**Proteasome subunit alpha type (C4B63_2g302), Trypanosoma cruzi**

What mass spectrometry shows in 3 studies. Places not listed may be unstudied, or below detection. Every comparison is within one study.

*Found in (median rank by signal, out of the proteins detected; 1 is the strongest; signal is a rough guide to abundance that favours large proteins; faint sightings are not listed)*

- trypomastigotes [no. 430 of 2300 (1 study)]
- cultured cells (Trypanosoma cruzi with Rattus norvegicus) [no. 720 of 3100 (1 study)]
- cultured cells [no. 1100 of 3200 (1 study)]

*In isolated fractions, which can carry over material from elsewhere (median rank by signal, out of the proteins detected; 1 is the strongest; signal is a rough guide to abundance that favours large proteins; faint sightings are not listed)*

- cultured cells, soluble fraction [no. 570 of 2000 (1 study)]

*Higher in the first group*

- metacyclic trypomastigotes vs epimastigotes [Trypanosoma cruzi Sylvio X10 metacyclic trypomastigotes purified from culture vs Trypanosoma cruzi Sylvio X10 epimastigotes from axenic culture]: 1.7x (n=4)
- amastigotes vs epimastigotes [Trypanosoma cruzi Sylvio X10 amastigotes purified from infected H9-C2 cardiomyocyte cultures vs Trypanosoma cruzi Sylvio X10 epimastigotes from axenic culture]: 1.7x (n=4)
- cell-derived trypomastigotes vs epimastigotes [Trypanosoma cruzi Sylvio X10 cell culture-derived trypomastigotes from infected H9-C2 cardiomyocyte cultures vs Trypanosoma cruzi Sylvio X10 epimastigotes from axenic culture]: 1.6x (n=4)